# Clostridioides difficile CD630_05870 Cystatin domain-containing protein

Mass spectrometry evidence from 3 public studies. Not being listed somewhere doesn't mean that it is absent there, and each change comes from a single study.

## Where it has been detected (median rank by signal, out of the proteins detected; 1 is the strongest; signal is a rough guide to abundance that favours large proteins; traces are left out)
cultured cells — rank 410 of 1600 (3 studies, 280 to 430)
cultured cells (Clostridioides difficile with Agathobacter rectalis) — rank 980 of 1700 (1 study)

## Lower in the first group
co-culture with Agathobacter rectalis vs mono-culture [Clostridioides difficile 630 grown anaerobically in mGAM medium]: 3.3-fold (n=4)